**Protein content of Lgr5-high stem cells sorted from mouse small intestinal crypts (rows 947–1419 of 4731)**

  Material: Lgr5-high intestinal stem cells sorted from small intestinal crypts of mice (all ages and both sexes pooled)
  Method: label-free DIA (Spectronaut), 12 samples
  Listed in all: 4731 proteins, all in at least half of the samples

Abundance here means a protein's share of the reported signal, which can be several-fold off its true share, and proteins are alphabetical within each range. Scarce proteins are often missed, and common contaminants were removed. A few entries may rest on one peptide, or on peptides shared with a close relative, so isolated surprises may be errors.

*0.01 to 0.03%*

| Symbol | Protein name |
| --- | --- |
| Aacs | Acetoacetyl-CoA synthetase |
| Aadac | Arylacetamide deacetylase |
| Aamdc | Mth938 domain-containing protein |
| Abcf1 | ATP-binding cassette sub-family F member 1 |
| Abhd14b | Putative protein-lysine deacylase ABHD14B |
| Abracl | Costars family protein ABRACL |
| Acad9 | Complex I assembly factor ACAD9, mitochondrial |
| Acat2 | Acetyl-CoA acetyltransferase, cytosolic |
| Acot1 | Acyl-coenzyme A thioesterase 1 |
| Acot13 | Acyl-coenzyme A thioesterase 13 |
| Acsf2 | Medium-chain acyl-CoA ligase ACSF2, mitochondrial |
| Acsl5 | Long-chain-fatty-acid--CoA ligase 5 |
| Actl6a | Actin-like protein 6A |
| Acy1 | Aminoacylase-1 |
| Add3 | Gamma-adducin |
| Ado | 2-aminoethanethiol dioxygenase |
| Adsl | Adenylosuccinate lyase |
| Aimp2 | Aminoacyl tRNA synthase complex-interacting multifunctional protein 2 |
| Ak3 | GTP:AMP phosphotransferase AK3, mitochondrial |
| Alb | Albumin |
| Aldh16a1 | Aldehyde dehydrogenase family 16 member A1 |
| Aldh1l1 | Cytosolic 10-formyltetrahydrofolate dehydrogenase |
| Aldh6a1 | Methylmalonate-semialdehyde/malonate-semialdehyde dehydrogenase [acylating], mitochondrial |
| Alg5 | Dolichyl-phosphate beta-glucosyltransferase |
| Anxa7 | Annexin A7 |
| Ap1m2 | AP-1 complex subunit mu-2 |
| Ap2s1 | AP-2 complex subunit sigma |
| Apmap | Adipocyte plasma membrane-associated protein |
| Apoa1 | Apolipoprotein A-I |
| Apool | MICOS complex subunit Mic27 |
| Aqp1 | Aquaporin-1 |
| Arf5 | ADP-ribosylation factor 5 |
| Arf6 | ADP-ribosylation factor 6 |
| Arglu1 | Arginine and glutamate-rich protein 1 |
| Arl8a | ADP-ribosylation factor-like protein 8A |
| Armc10 | Armadillo repeat-containing protein 10 |
| Arpc5 | Actin-related protein 2/3 complex subunit 5 |
| Asns | Asparagine synthetase [glutamine-hydrolyzing] |
| Asph | Aspartyl/asparaginyl beta-hydroxylase |
| Atad1 | Outer mitochondrial transmembrane helix translocase |
| Atp2a3 | Sarcoplasmic/endoplasmic reticulum calcium ATPase 3 |
| Atp5mj | ATP synthase F(0) complex subunit j, mitochondrial |
| Atp6v1a | V-type proton ATPase catalytic subunit A |
| Atp6v1b2 | V-type proton ATPase subunit B, brain isoform |
| Atxn2l | Ataxin-2-like protein |
| Avil | Advillin |
| Bcap31 | B-cell receptor-associated protein 31 |
| Bcat2 | Branched-chain-amino-acid aminotransferase, mitochondrial |
| Bcl2l14 | Apoptosis facilitator Bcl-2-like protein 14 |
| Blmh | Bleomycin hydrolase |
| Blvra | Biliverdin reductase A |
| Bola1 | BolA-like protein 1 |
| Bola2 | BolA-like protein 2 |
| Bphl | Serine hydrolase BPHL |
| Btf3 | Transcription factor BTF3 |
| Btf3l4 | Transcription factor BTF3 homolog 4 |
| Bud23 | 18S rRNA (guanine-N(7))-methyltransferase |
| Bzw2 | eIF5-mimic protein 1 |
| Cab39 | Calcium-binding protein 39 |
| Cad | Multifunctional protein CAD |
| Calml4 | Calmodulin-like protein 4 |
| Cap1 | Adenylyl cyclase-associated protein 1 |
| Capn1 | Calpain-1 catalytic subunit |
| Carhsp1 | Calcium-regulated heat stable protein 1 |
| Casp1 | Caspase-1 |
| Cast | Calpastatin |
| Ccar1 | Cell division cycle and apoptosis regulator protein 1 |
| Ccar2 | Cell cycle and apoptosis regulator protein 2 |
| Cd2ap | CD2-associated protein |
| Cdc5l | Cell division cycle 5-like protein |
| Cdh1 | Cadherin-1 |
| Cdk2 | Cyclin-dependent kinase 2 |
| Celf1 | CUGBP Elav-like family member 1 |
| Cfdp1 | Craniofacial development protein 1 |
| Chchd2 | Coiled-coil-helix-coiled-coil-helix domain-containing protein 2 |
| Chd4 | Chromodomain-helicase-DNA-binding protein 4 |
| Cisd2 | CDGSH iron-sulfur domain-containing protein 2 |
| Clip1 | CAP-Gly domain-containing linker protein 1 |
| Clns1a | Methylosome subunit pICln |
| Cltb | Clathrin light chain B |
| Cmas | N-acylneuraminate cytidylyltransferase |
| Cmc1 | COX assembly mitochondrial protein homolog |
| Cntnap5c | Contactin-associated protein like 5-3 |
| Cope | Coatomer subunit epsilon |
| Cops3 | COP9 signalosome complex subunit 3 |
| Coq9 | Ubiquinone biosynthesis protein COQ9, mitochondrial |
| Cpsf6 | Cleavage and polyadenylation specificity factor subunit 6 |
| Cpt1a | Carnitine O-palmitoyltransferase 1, liver isoform |
| Cpt2 | Carnitine O-palmitoyltransferase 2, mitochondrial |
| Creb1 | Cyclic AMP-responsive element-binding protein 1 |
| Creld2 | Protein disulfide isomerase Creld2 |
| Crocc | Rootletin |
| Csde1 | Cold shock domain-containing protein E1 |
| Csnk1a1 | Casein kinase I isoform alpha |
| Csnk2a1 | Casein kinase II subunit alpha |
| Csrp2 | Cysteine and glycine-rich protein 2 |
| Cstf2 | Cleavage stimulation factor subunit 2 |
| Cttn | Src substrate cortactin |
| Cuta | Protein CutA |
| Cyfip1 | Cytoplasmic FMR1-interacting protein 1 |
| Cyp51a1 | Lanosterol 14-alpha demethylase |
| Dbnl | Drebrin-like protein |
| Dbt | Lipoamide acyltransferase component of branched-chain alpha-keto acid dehydrogenase complex, mitochondrial |
| Dcps | m7GpppX diphosphatase |
| Dctn2 | Dynactin subunit 2 |
| Ddi2 | Protein DDI1 homolog 2 |
| Ddx1 | ATP-dependent RNA helicase DDX1 |
| Ddx19a | ATP-dependent RNA helicase DDX19A |
| Defa1 | Alpha-defensin 1 |
| Defa23 | Alpha-defensin 23 |
| Denr | Density-regulated protein |
| Dera | Deoxyribose-phosphate aldolase |
| Derl1 | Derlin-1 |
| Dhx29 | ATP-dependent RNA helicase DHX29 |
| Disp2 | Protein dispatched homolog 2 |
| Dkc1 | H/ACA ribonucleoprotein complex subunit DKC1 |
| Dnaja2 | DnaJ homolog subfamily A member 2 |
| Dnaja3 | DnaJ homolog subfamily A member 3, mitochondrial |
| Dnajc3 | DnaJ homolog subfamily C member 3 |
| Dnmt1 | DNA (cytosine-5)-methyltransferase 1 |
| Dpp3 | Dipeptidyl peptidase 3 |
| Dpy30 | Protein dpy-30 homolog |
| Drg1 | Developmentally-regulated GTP-binding protein 1 |
| Dsg2 | Desmoglein-2 |
| Dync1li1 | Cytoplasmic dynein 1 light intermediate chain 1 |
| Dynlrb1 | Dynein light chain roadblock-type 1 |
| Ech1 | Delta(3,5)-Delta(2,4)-dienoyl-CoA isomerase, mitochondrial |
| Edf1 | Endothelial differentiation-related factor 1 |
| Efhd2 | EF-hand domain-containing protein D2 |
| Ehhadh | Peroxisomal bifunctional enzyme |
| Eif1 | Eukaryotic translation initiation factor 1 |
| Eif1ax | Eukaryotic translation initiation factor 1A, X-chromosomal |
| Eif2b5 | Translation initiation factor eIF2B subunit epsilon |
| Eif3h | Eukaryotic translation initiation factor 3 subunit H |
| Eif3j1 | Eukaryotic translation initiation factor 3 subunit J-A |
| Eif3m | Eukaryotic translation initiation factor 3 subunit M |
| Eif4e | Eukaryotic translation initiation factor 4E |
| Elapor1 | Endosome/lysosome-associated apoptosis and autophagy regulator 1 |
| Elf3 | ETS-related transcription factor Elf-3 |
| Elob | Elongin-B |
| Emc2 | ER membrane protein complex subunit 2 |
| Emc4 | ER membrane protein complex subunit 4 |
| Eml4 | Echinoderm microtubule-associated protein-like 4 |
| Engase | Cytosolic endo-beta-N-acetylglucosaminidase |
| Epb41l2 | Band 4.1-like protein 2 |
| Epb41l3 | Band 4.1-like protein 3 |
| FAM120A | Constitutive coactivator of PPAR-gamma-like protein 1 |
| Fam3d | Protein FAM3D |
| Fam98b | Protein FAM98B |
| Farsa | Phenylalanine--tRNA ligase alpha subunit |
| Fdps | Farnesyl pyrophosphate synthase |
| Fis1 | Mitochondrial fission 1 protein |
| Flnb | Filamin-B |
| G6pdx | Glucose-6-phosphate 1-dehydrogenase X |
| Gale | UDP-glucose 4-epimerase |
| Gar1 | H/ACA ribonucleoprotein complex subunit 1 |
| Gatd3 | Glutamine amidotransferase-like class 1 domain-containing protein 3, mitochondrial |
| Gcg | Pro-glucagon |
| Gdpd1 | Lysophospholipase D GDPD1 |
| Get3 | ATPase GET3 |
| Gfm1 | Elongation factor G, mitochondrial |
| Gfpt1 | Glutamine--fructose-6-phosphate aminotransferase [isomerizing] 1 |
| Gip | Gastric inhibitory polypeptide |
| Glb1 | Beta-galactosidase |
| Glod5 | Glyoxalase domain-containing protein 5 |
| Gmppb | Mannose-1-phosphate guanylyltransferase catalytic subunit beta |
| Gmps | GMP synthase [glutamine-hydrolyzing] |
| Gnai3 | Guanine nucleotide-binding protein G(i) subunit alpha-3 |
| Gnb1 | Guanine nucleotide-binding protein G(I)/G(S)/G(T) subunit beta-1 |
| Gnb3 | Guanine nucleotide-binding protein G(I)/G(S)/G(T) subunit beta-3 |
| Golm1 | Golgi membrane protein 1 |
| Grb2 | Growth factor receptor-bound protein 2 |
| Gsta1 | Glutathione S-transferase A1 |
| Gstm1 | Glutathione S-transferase Mu 1 |
| Gstm3 | Glutathione S-transferase Mu 3 |
| Gtf2i | General transcription factor II-I |
| H2-D1 | H-2 class I histocompatibility antigen, D-B alpha chain |
| H3-5/H3-3a | Histone H3.3C |
| Hba | Hemoglobin subunit alpha |
| Hcfc1 | Host cell factor 1 |
| Hdgfl2 | Hepatoma-derived growth factor-related protein 2 |
| Hdlbp | Vigilin |
| Hexa | Beta-hexosaminidase subunit alpha |
| Hic2 | Hypermethylated in cancer 2 protein |
| Hint2 | Adenosine 5'-monophosphoramidase HINT2 |
| Hk2 | Hexokinase-2 |
| Hmgcs2 | Hydroxymethylglutaryl-CoA synthase, mitochondrial |
| Hmgn1 | Non-histone chromosomal protein HMG-14 |
| Hmgn5 | High mobility group nucleosome-binding domain-containing protein 5 |
| Hnrnpa0 | Heterogeneous nuclear ribonucleoprotein A0 |
| Hp1bp3 | Heterochromatin protein 1-binding protein 3 |
| Iars2 | Isoleucine--tRNA ligase, mitochondrial |
| Ide | Insulin-degrading enzyme |
| Ifi27l2b | Interferon alpha-inducible protein 27-like protein 2B |
| Ifitm2 | Interferon-induced transmembrane protein 2 |
| Ilf3 | Interleukin enhancer-binding factor 3 |
| Ipo5 | Importin-5 |
| Ipo7 | Importin-7 |
| Irf2bp2 | Interferon regulatory factor 2-binding protein 2 |
| Isoc1 | Isochorismatase domain-containing protein 1 |
| Itga6 | Integrin alpha-6 |
| Itgb1 | Integrin beta-1 |
| Itgb4 | Integrin beta-4 |
| Kif5b | Kinesin-1 heavy chain |
| Kpna2 | Importin subunit alpha-1 |
| Krt20 | Keratin, type I cytoskeletal 20 |
| Lamp1 | Lysosome-associated membrane glycoprotein 1 |
| Larp1 | La-related protein 1 |
| Lgals9 | Galectin-9 |
| Lig1 | DNA ligase 1 |
| Lman1 | Protein ERGIC-53 |
| Lman2 | Vesicular integral-membrane protein VIP36 |
| Lsm5 | U6 snRNA-associated Sm-like protein LSm5 |
| M6pr | Cation-dependent mannose-6-phosphate receptor |
| Magoh | Protein mago nashi homolog |
| Magt1 | Dolichyl-diphosphooligosaccharide--protein glycosyltransferase subunit MAGT1 |
| Manf | Mesencephalic astrocyte-derived neurotrophic factor |
| Maob | Amine oxidase [flavin-containing] B |
| Mapk15 | Mitogen-activated protein kinase 15 |
| Mars1 | Methionine--tRNA ligase, cytoplasmic |
| Mat2a | S-adenosylmethionine synthase isoform type-2 |
| Mat2b | Methionine adenosyltransferase 2 subunit beta |
| Matr3 | Matrin-3 |
| Mbnl1 | Muscleblind-like protein 1 |
| Mccc1 | Methylcrotonoyl-CoA carboxylase subunit alpha, mitochondrial |
| Mccc2 | Methylcrotonoyl-CoA carboxylase beta chain, mitochondrial |
| Mesd | LRP chaperone MESD |
| Metap2 | Methionine aminopeptidase 2 |
| Misp | Mitotic interactor and substrate of PLK1 |
| Mmut | Methylmalonyl-CoA mutase, mitochondrial |
| Mpdu1 | Mannose-P-dolichol utilization defect 1 protein |
| Mri1 | Methylthioribose-1-phosphate isomerase |
| Mrpl21 | Large ribosomal subunit protein bL21m |
| Mrpl41 | Large ribosomal subunit protein mL41 |
| Mrps22 | Small ribosomal subunit protein mS22 |
| Mrps33 | Small ribosomal subunit protein mS33 |
| Mrps34 | Small ribosomal subunit protein mS34 |
| Msh6 | DNA mismatch repair protein Msh6 |
| Msra | Mitochondrial peptide methionine sulfoxide reductase |
| Mta2 | Metastasis-associated protein MTA2 |
| Mtco1 | Cytochrome c oxidase subunit 1 |
| Mthfd1l | Monofunctional C1-tetrahydrofolate synthase, mitochondrial |
| Mtrex | Exosome RNA helicase MTR4 |
| Mtx1 | Metaxin-1 |
| Mydgf | Myeloid-derived growth factor |
| Myg1 | MYG1 exonuclease |
| Myo7b | Unconventional myosin-VIIb |
| Naa15 | N-alpha-acetyltransferase 15, NatA auxiliary subunit |
| Naxe | NAD(P)H-hydrate epimerase |
| Ncstn | Nicastrin |
| Ndrg1 | Protein NDRG1 |
| Ndufa1 | NADH dehydrogenase [ubiquinone] 1 alpha subcomplex subunit 1 |
| Ndufa11 | NADH dehydrogenase [ubiquinone] 1 alpha subcomplex subunit 11 |
| Ndufa5 | NADH dehydrogenase [ubiquinone] 1 alpha subcomplex subunit 5 |
| Ndufa6 | NADH dehydrogenase [ubiquinone] 1 alpha subcomplex subunit 6 |
| Ndufa7 | NADH dehydrogenase [ubiquinone] 1 alpha subcomplex subunit 7 |
| Ndufa8 | NADH dehydrogenase [ubiquinone] 1 alpha subcomplex subunit 8 |
| Ndufa9 | NADH dehydrogenase [ubiquinone] 1 alpha subcomplex subunit 9, mitochondrial |
| Ndufb11 | NADH dehydrogenase [ubiquinone] 1 beta subcomplex subunit 11, mitochondrial |
| Ndufb3 | NADH dehydrogenase [ubiquinone] 1 beta subcomplex subunit 3 |
| Ndufb6 | NADH dehydrogenase [ubiquinone] 1 beta subcomplex subunit 6 |
| Ndufb8 | NADH dehydrogenase [ubiquinone] 1 beta subcomplex subunit 8, mitochondrial |
| Ndufs2 | NADH dehydrogenase [ubiquinone] iron-sulfur protein 2, mitochondrial |
| Ndufs5 | NADH dehydrogenase [ubiquinone] iron-sulfur protein 5 |
| Ndufs7 | NADH dehydrogenase [ubiquinone] iron-sulfur protein 7, mitochondrial |
| Ndufs8 | NADH dehydrogenase [ubiquinone] iron-sulfur protein 8, mitochondrial |
| Nif3l1 | NIF3-like protein 1 |
| Nipsnap3b | Protein NipSnap homolog 3B |
| Nomo1 | BOS complex subunit NOMO1 |
| Nono | Non-POU domain-containing octamer-binding protein |
| Nop2 | 28S rRNA (cytosine-C(5))-methyltransferase |
| Nop58 | Nucleolar protein 58 |
| Npm3 | Nucleoplasmin-3 |
| Nras | GTPase NRas |
| Nubpl | Iron-sulfur cluster transfer protein NUBPL |
| Nucb2 | Nucleobindin-2 |
| Nudt21 | Cleavage and polyadenylation specificity factor subunit 5 |
| Nutf2 | Nuclear transport factor 2 |
| Ociad1 | OCIA domain-containing protein 1 |
| Ociad2 | OCIA domain-containing protein 2 |
| Oxa1l | Mitochondrial inner membrane protein OXA1L |
| Oxct1 | Succinyl-CoA:3-ketoacid coenzyme A transferase 1, mitochondrial |
| Oxsr1 | Serine/threonine-protein kinase OSR1 |
| Pafah1b1 | Platelet-activating factor acetylhydrolase IB subunit beta |
| Pafah1b2 | Platelet-activating factor acetylhydrolase IB subunit alpha2 |
| Paics | Bifunctional phosphoribosylaminoimidazole carboxylase/phosphoribosylaminoimidazole succinocarboxamide synthetase |
| Pak1 | Serine/threonine-protein kinase PAK 1 |
| Papola | Poly(A) polymerase alpha |
| Parp1 | Poly [ADP-ribose] polymerase 1 |
| Pbk | Lymphokine-activated killer T-cell-originated protein kinase |
| Pcgf6 | Polycomb group RING finger protein 6 |
| Pcyox1 | Prenylcysteine oxidase 1 |
| Pdcd5 | Programmed cell death protein 5 |
| Pdcd6 | Programmed cell death protein 6 |
| Pdcd6ip | Programmed cell death 6-interacting protein |
| Pde12 | 2',5'-phosphodiesterase 12 |
| Pdia5 | Protein disulfide-isomerase A5 |
| Pdxk | Pyridoxal kinase |
| Pepd | Xaa-Pro dipeptidase |
| Pfdn2 | Prefoldin subunit 2 |
| Pfdn6 | Prefoldin subunit 6 |
| Pgm3 | Phosphoacetylglucosamine mutase |
| Pgp | Glycerol-3-phosphate phosphatase |
| Pgrmc2 | Membrane-associated progesterone receptor component 2 |
| Phpt1 | 14 kDa phosphohistidine phosphatase |
| Pitrm1 | Presequence protease, mitochondrial |
| Plekha6 | Pleckstrin homology domain-containing family A member 6 |
| Plekhg3 | Pleckstrin homology domain-containing family G member 3 |
| Plgrkt | Plasminogen receptor (KT) |
| Plin3 | Perilipin-3 |
| Pmpca | Mitochondrial-processing peptidase subunit alpha |
| Polr2e | DNA-directed RNA polymerases I, II, and III subunit RPABC1 |
| Pon3 | Serum paraoxonase/lactonase 3 |
| Por | NADPH--cytochrome P450 reductase |
| Ppa2 | Inorganic pyrophosphatase 2, mitochondrial |
| Ppp1cc | Serine/threonine-protein phosphatase PP1-gamma catalytic subunit |
| Ppt1 | Palmitoyl-protein thioesterase 1 |
| Pqbp1 | Polyglutamine-binding protein 1 |
| Preb | Guanine nucleotide-exchange factor SEC12 |
| Prkar2a | cAMP-dependent protein kinase type II-alpha regulatory subunit |
| Prmt5 | Protein arginine N-methyltransferase 5 |
| Prodh | Proline dehydrogenase 1, mitochondrial |
| Prpf40a | Pre-mRNA-processing factor 40 homolog A |
| Prpsap1 | Phosphoribosyl pyrophosphate synthase-associated protein 1 |
| Prrc2c | Protein PRRC2C |
| Prxl2a | Peroxiredoxin-like 2A |
| Psmb5 | Proteasome subunit beta type-5 |
| Psmb7 | Proteasome subunit beta type-7 |
| Psmb9 | Proteasome subunit beta type-9 |
| Psmc1 | 26S proteasome regulatory subunit 4 |
| Psmc3 | 26S proteasome regulatory subunit 6A |
| Psmc4 | 26S proteasome regulatory subunit 6B |
| Psmc6 | 26S proteasome regulatory subunit 10B |
| Psmd1 | 26S proteasome non-ATPase regulatory subunit 1 |
| Psmd12 | 26S proteasome non-ATPase regulatory subunit 12 |
| Psmd14 | 26S proteasome non-ATPase regulatory subunit 14 |
| Psmd2 | 26S proteasome non-ATPase regulatory subunit 2 |
| Psmd3 | 26S proteasome non-ATPase regulatory subunit 3 |
| Psmd5 | 26S proteasome non-ATPase regulatory subunit 5 |
| Psmd6 | 26S proteasome non-ATPase regulatory subunit 6 |
| Psmd7 | 26S proteasome non-ATPase regulatory subunit 7 |
| Psmd8 | 26S proteasome non-ATPase regulatory subunit 8 |
| Psmd9 | 26S proteasome non-ATPase regulatory subunit 9 |
| Psme3 | Proteasome activator complex subunit 3 |
| Rab10 | Ras-related protein Rab-10 |
| Rab14 | Ras-related protein Rab-14 |
| Rab18 | Ras-related protein Rab-18 |
| Rab35 | Ras-related protein Rab-35 |
| Rab3d | Ras-related protein Rab-3D |
| Rad51 | DNA repair protein RAD51 homolog 1 |
| Ranbp3 | Ran-binding protein 3 |
| Rangap1 | Ran GTPase-activating protein 1 |
| Rbm12b2 | RNA-binding protein 12B-B |
| Rbm25 | RNA-binding protein 25 |
| Rcor1 | REST corepressor 1 |
| Rdh11 | Retinol dehydrogenase 11 |
| Reg4 | Regenerating islet-derived protein 4 |
| Rfc2 | Replication factor C subunit 2 |
| Rnh1 | Ribonuclease inhibitor |
| Rpa1 | Replication protein A 70 kDa DNA-binding subunit |
| Rpl29 | Large ribosomal subunit protein eL29 |
| Rpl36 | Large ribosomal subunit protein eL36 |
| Rpl37a | Large ribosomal subunit protein eL43 |
| Rprd1b | Regulation of nuclear pre-mRNA domain-containing protein 1B |
| Rps29 | Small ribosomal subunit protein uS14 |
| Rrm1 | Ribonucleoside-diphosphate reductase large subunit |
| Rsl1d1 | Ribosomal L1 domain-containing protein 1 |
| Rtn1 | Reticulon-1 |
| RTRAF | RNA transcription, translation and transport factor protein |
| S100a11 | Protein S100-A11 |
| Sacm1l | Phosphatidylinositol-3-phosphatase SAC1 |
| Sae1 | SUMO-activating enzyme subunit 1 |
| Safb | Scaffold attachment factor B1 |
| Safb2 | Scaffold attachment factor B2 |
| Samhd1 | Deoxynucleoside triphosphate triphosphohydrolase SAMHD1 |
| Scfd1 | Sec1 family domain-containing protein 1 |
| Scin | Scinderin |
| Scyl2 | SCY1-like protein 2 |
| Sec11a | Signal peptidase complex catalytic subunit SEC11A |
| Sec13 | Protein SEC13 homolog |
| Sec22b | Vesicle-trafficking protein SEC22b |
| Sec23b | Protein transport protein Sec23B |
| Sec31a | Protein transport protein Sec31A |
| Selenoi | Ethanolaminephosphotransferase 1 |
| Septin10 | Septin-10 |
| Septin5 | Septin-5 |
| Septin7 | Septin-7 |
| Serpinb6 | Serpin B6 |
| Sf1 | Splicing factor 1 |
| Sf3a1 | Splicing factor 3A subunit 1 |
| Sfxn3 | Sideroflexin-3 |
| Sgta | Small glutamine-rich tetratricopeptide repeat-containing protein alpha |
| Slc25a15 | Mitochondrial ornithine transporter 1 |
| Slc27a2 | Long-chain fatty acid transport protein 2 |
| Smc1a | Structural maintenance of chromosomes protein 1A |
| Smc3 | Structural maintenance of chromosomes protein 3 |
| Snrnp200 | U5 small nuclear ribonucleoprotein 200 kDa helicase |
| Snrnp40 | U5 small nuclear ribonucleoprotein 40 kDa protein |
| Snrpe | Small nuclear ribonucleoprotein E |
| Snw1 | SNW domain-containing protein 1 |
| Snx2 | Sorting nexin-2 |
| Snx5 | Sorting nexin-5 |
| Sod2 | Superoxide dismutase [Mn], mitochondrial |
| Src | Proto-oncogene tyrosine-protein kinase Src |
| Srp68 | Signal recognition particle subunit SRP68 |
| Srprb | Signal recognition particle receptor subunit beta |
| Srrm1 | Serine/arginine repetitive matrix protein 1 |
| Srsf10 | Serine/arginine-rich splicing factor 10 |
| Srsf5 | Serine/arginine-rich splicing factor 5 |
| Strap | Serine-threonine kinase receptor-associated protein |
| Sult1d1 | Sulfotransferase 1 family member D1 |
| Sumo1 | Small ubiquitin-related modifier 1 |
| Suox | Sulfite oxidase, mitochondrial |
| Supt4h1a/Supt4h1b | Transcription elongation factor SPT4-A |
| Syngr2 | Synaptogyrin-2 |
| Tab1 | TGF-beta-activated kinase 1 and MAP3K7-binding protein 1 |
| Tcea1 | Transcription elongation factor A protein 1 |
| Tcerg1 | Transcription elongation regulator 1 |
| Tecr | Very-long-chain enoyl-CoA reductase |
| Tf | Serotransferrin |
| Tfrc | Transferrin receptor protein 1 |
| Thrap3 | Thyroid hormone receptor-associated protein 3 |
| Thumpd1 | THUMP domain-containing protein 1 |
| Tial1 | Nucleolysin TIAR |
| Timm44 | Mitochondrial import inner membrane translocase subunit TIM44 |
| Timm50 | Mitochondrial import inner membrane translocase subunit TIM50 |
| Timm9 | Mitochondrial import inner membrane translocase subunit Tim9 |
| Tjp2 | Tight junction protein 2 |
| Tm9sf3 | Transmembrane 9 superfamily member 3 |
| Tma7 | Translation machinery-associated protein 7 |
| Tmed4 | Transmembrane emp24 domain-containing protein 4 |
| Tmem14c | Transmembrane protein 14C |
| Tmem258 | Dolichyl-diphosphooligosaccharide--protein glycosyltransferase subunit TMEM258 |
| Tmem33 | Transmembrane protein 33 |
| Tmod3 | Tropomodulin-3 |
| Tmx1 | Thioredoxin-related transmembrane protein 1 |
| Tnpo1 | Transportin-1 |
| Tomm40 | Mitochondrial import receptor subunit TOM40 homolog |
| Tomm70 | Mitochondrial import receptor subunit TOM70 |
| Tpd52l2 | Tumor protein D54 |
| Tpp2 | Tripeptidyl-peptidase 2 |
| Tpr | Nucleoprotein TPR |
| Tra2a | Transformer-2 protein homolog alpha |
| Trim23 | E3 ubiquitin-protein ligase TRIM23 |
| Trpm1 | Transient receptor potential cation channel subfamily M member 1 |
| Tst | Thiosulfate sulfurtransferase |
| Tubb2a | Tubulin beta-2A chain |
| Uba2 | SUMO-activating enzyme subunit 2 |
| Ubap2 | Ubiquitin-associated protein 2 |
| Ubap2l | Ubiquitin-associated protein 2-like |
| Ube2i | SUMO-conjugating enzyme UBC9 |
| Ube2k | Ubiquitin-conjugating enzyme E2 K |
| Ube2l3 | Ubiquitin-conjugating enzyme E2 L3 |
| Ube2m | NEDD8-conjugating enzyme Ubc12 |
| Ubfd1 | Ubiquitin domain-containing protein UBFD1 |
| Ubtf | Nucleolar transcription factor 1 |
| Uchl3 | Ubiquitin carboxyl-terminal hydrolase isozyme L3 |
| Ugt1a1 | UDP-glucuronosyltransferase 1A1 |
| Uqcr11 | Cytochrome b-c1 complex subunit 10 |
| Urod | Uroporphyrinogen decarboxylase |
| Usp4 | Ubiquitin carboxyl-terminal hydrolase 4 |
| Vat1 | Synaptic vesicle membrane protein VAT-1 homolog |
| Vcl | Vinculin |
| Vps4b | Vacuolar protein sorting-associated protein 4B |
| Vta1 | Vacuolar protein sorting-associated protein VTA1 homolog |
| Xpo1 | Exportin-1 |
| Xrcc5 | X-ray repair cross-complementing protein 5 |
| Xrn2 | 5'-3' exoribonuclease 2 |
| Yars1 | Tyrosine--tRNA ligase, cytoplasmic |
| Ythdf3 | YTH domain-containing family protein 3 |
| Znf207 | BUB3-interacting and GLEBS motif-containing protein ZNF207 |

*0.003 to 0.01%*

| Gene | Protein name |
| --- | --- |
| Cnn3 | Calponin-3 |
| Nit2 | Omega-amidase NIT2 |